Title: RPS28 (40S ribosomal protein S28) in Canis lupus

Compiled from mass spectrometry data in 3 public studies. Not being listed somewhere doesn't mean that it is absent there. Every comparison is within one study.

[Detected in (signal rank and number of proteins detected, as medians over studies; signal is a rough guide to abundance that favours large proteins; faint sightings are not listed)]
• endothelial colony-forming cells: rank 170 of 7200 (1 study)
• mammary tumor: rank 300 of 2000 (1 study)

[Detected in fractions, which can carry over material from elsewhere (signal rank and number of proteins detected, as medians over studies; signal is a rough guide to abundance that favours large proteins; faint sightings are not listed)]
• dog uterine stromal cells, extracellular vesicles: rank 590 of 2200 (1 study)